Pabir1 – P2R1A-PPP2R2A-interacting phosphatase regulator 1 in Mus musculus

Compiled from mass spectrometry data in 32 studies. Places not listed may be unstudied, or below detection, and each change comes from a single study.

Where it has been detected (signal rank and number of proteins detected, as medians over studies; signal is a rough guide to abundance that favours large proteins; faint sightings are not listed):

* mast cells: rank 2300 of 6600 (1 study)
* cortex: rank 2600 of 6700 (1 study)
* muscle stem cells: rank 2600 of 6900 (1 study)
* glomerulus: rank 3000 of 6300 (1 study)
* embryo head: rank 4000 of 7400 (1 study)
* retina: rank 4200 of 7700 (1 study)
* pancreatic islets: rank 4900 of 8400 (3 studies, 3800 to 5600)
* neural progenitor cells: rank 4300 of 6300 (1 study)
* B cells: rank 4800 of 7500 (1 study)
* spinal cord stem cell cultures: rank 5000 of 7700 (1 study)
* embryonic fibroblasts: rank 5600 of 8800 (1 study)
* MIN6 cells: rank 5600 of 8300 (1 study)
* glomeruli: rank 6200 of 9700 (1 study)
* blood progenitor cells: rank 5700 of 8300 (1 study)

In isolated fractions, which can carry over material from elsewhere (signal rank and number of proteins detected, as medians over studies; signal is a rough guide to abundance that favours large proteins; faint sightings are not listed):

* bone marrow, cytoplasm: rank 1200 of 8000 (1 study)

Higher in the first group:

* activated vs naive, in primary B cells from mouse lymph nodes: quantified only in Activated control (n=3)
* anti-IgM (40 h) vs naive, in B cells purified from lymph nodes of adult C57BL/6 mice: quantified only in IgM (n=3)
* anti-IgM + anti-CD40 (40 h) vs naive, in B cells purified from lymph nodes of adult C57BL/6 mice: quantified only in IgM + CD40 (n=3)
* anti-IgM + anti-CD40 + IL-4 (40 h) vs naive, in B cells purified from lymph nodes of adult C57BL/6 mice: quantified only in IgM + CD40 + IL-4 (n=3)
* anti-IgM + IL-4 (40 h) vs naive, in B cells purified from lymph nodes of adult C57BL/6 mice: quantified only in IgM + IL-4 (n=3)
* cold (5 °C) vs thermoneutral (30 °C), 3 weeks, in liver of male C57BL/6J mice: 2× (n=8)
* hepatocyte-specific Atg7 knockout vs control, in cytoplasmic fraction of livers from 3-month-old C57BL/6 mice: 4.9×

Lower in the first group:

* MYCi361 vs untreated, both activated, in primary B cells from mouse lymph nodes: 4.1× (n=3)
* TLR9 ligand added vs none, in wild-type B cells stimulated with anti-IgM and anti-CD40, in splenic CD23+ B cells from mice, purified and stimulated in vitro: 3.1× (n=4)
* TLR9 ligand added vs none, in Rock1 knockout B cells stimulated with anti-IgM and anti-CD40, in splenic CD23+ B cells from mice, purified and stimulated in vitro: 3.1× (n=4)
* NMDA-induced chemical LTD vs untreated, in primary cortical neurons cultured from E16.5 C57BL/6 mouse embryos: 1.7× (n=4)
* 4 weeks vs 1 week of age, in kidney of C57BL/6J mice: 2.2× (n=10)
* Slc6a6 (TauT) knockout vs wild type, in Lin-negative leukemia stem cells sorted from spleens of leukemic mice: 1.8× (n=5)
* 24 h 2D culture of primary hepatocytes vs whole liver, in primary hepatocytes isolated from liver of adult male C57BL/6NTac mice and 2D-cultured vs liver of adult male C57BL/6NTac mice: 2.8× (n=8)

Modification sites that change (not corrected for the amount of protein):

* S140 phosphorylation (Q9DB52): LY2090314 (100 nM, 20 min) vs DMSO, in mouse 3T3-L1 adipocytes differentiated in culture: 3.8× lower (n=4)
* S140 phosphorylation (Q9DB52): TNF vs untreated, both insulin-stimulated, in mouse 3T3-L1 adipocytes differentiated in culture: 1.6× lower (n=4)
* S140 phosphorylation (Q9DB52): quizartinib (24 h) vs untreated, in mouse Ba/F3 cells expressing FLT3-ITD with the insertion in the juxtamembrane domain: 1.8× higher (n=4)
* S140 phosphorylation (Q9DB52): 72 h of epiblast-like cell induction vs untreated, in mouse embryonic stem cells (E14TG2a) differentiated towards epiblast-like cells: 1.9× higher (n=4)
* S140 and/or S144 phosphorylation (Q9DB52): Ybx1 shRNA knockdown vs non-targeting shRNA, in mouse Ba/F3 pro-B cells expressing JAK2 V617F: 1.5× higher (n=4)
* S140 and/or S144 phosphorylation (Q9DB52): 450 mOsm/l medium vs 350 mOsm/l control, both at 37 °C, in quiescent primary lung fibroblasts from mice, grown to confluence in culture: 1.3× lower (n=2)
* S144 phosphorylation (Q9DB52): TNF vs untreated, both insulin-stimulated, in mouse 3T3-L1 adipocytes differentiated in culture: 1.6× lower (n=4)
* S144 phosphorylation (Q9DB52): day 3 vs day 1 after plating, Erk1 R84H, in mouse NIH3T3 cell clones stably expressing human Erk1: 2.3× lower (n=3)
* S144 phosphorylation (Q9DB52): BVD-523 vs no inhibitor, Erk1 R84S, day 3, in mouse NIH3T3 cell clones stably expressing human Erk1: 3.1× lower (n=3)
* S264 phosphorylation (Q9DB52): chronic insulin vs untreated, both insulin-stimulated, in mouse 3T3-L1 adipocytes differentiated in culture: 1.5× higher (n=4)
* S264 phosphorylation (Q9DB52): antimycin A vs untreated, both insulin-stimulated, in mouse 3T3-L1 adipocytes differentiated in culture: 1.7× higher (n=4)
* S264 phosphorylation (Q9DB52): 32 °C vs 37 °C, both in 350 mOsm/l medium, in quiescent primary lung fibroblasts from mice, grown to confluence in culture: 1.8× lower (n=2)
* S267 phosphorylation (Q9DB52): pilocarpine-induced status epilepticus vs mock treatment, both 4 h after, diazepam given to both, in hippocampus of adult male C57BL/6N mice: 1.3× lower (n=4)
* S273 phosphorylation (Q9DB52): insulin (100 nM, 10 min) vs no insulin, in control cells, in mouse 3T3-L1 adipocytes differentiated in culture: 1.5× higher (n=6)
* S273 phosphorylation (Q9DB52): antimycin A vs untreated, both insulin-stimulated, in mouse 3T3-L1 adipocytes differentiated in culture: 1.8× lower (n=4)
* S273 phosphorylation (Q9DB52): ruxolitinib and EPO vs EPO alone, wild-type JAK2, in mouse Ba/F3 pro-B cells expressing JAK2: 1.7× higher (n=4)
* S273 phosphorylation (Q9DB52): 4OHT induction of cRAF-ErT2 (2 h) vs non-induced, both with DMSO, in Erk1-knockout, Erk2-null mouse embryonic stem cells expressing analogue-sensitive Erk2 Q103A and inducible cRAF-ErT2: 2.6× higher (n=3)
* S34 phosphorylation (Q9DB52): day 3 vs day 1 after plating, Erk1 R84H, in mouse NIH3T3 cell clones stably expressing human Erk1: 3.5× lower (n=3)
* S59 phosphorylation (Q9DB52): insulin (100 nM, 10 min) vs no insulin, in MPQ-treated cells, in mouse 3T3-L1 adipocytes differentiated in culture: 1.8× higher (n=4)
* S59 phosphorylation (Q9DB52): 32 °C vs 37 °C, both in 350 mOsm/l medium, in quiescent primary lung fibroblasts from mice, grown to confluence in culture: 1.6× lower (n=2)
* S59 phosphorylation (Q9DB52): day 3 vs day 1 after plating, Erk1 R84H, in mouse NIH3T3 cell clones stably expressing human Erk1: 14× lower (n=3)
* S73 phosphorylation (Q9DB52): day 3 vs day 1 after plating, wild-type Erk1, in mouse NIH3T3 cell clones stably expressing human Erk1: 2.9× lower (n=3)
* S73 phosphorylation (Q9DB52): day 3 vs day 1 after plating, Erk1 R84H, in mouse NIH3T3 cell clones stably expressing human Erk1: 7.6× lower (n=3)
* S73 phosphorylation (Q9DB52): day 3 vs day 1 after plating, Erk1 R84S, in mouse NIH3T3 cell clones stably expressing human Erk1: 2.8× lower (n=3)
* S73 phosphorylation (Q9DB52): BVD-523 vs no inhibitor, Erk1 R84S, day 3, in mouse NIH3T3 cell clones stably expressing human Erk1: 4.3× lower (n=3)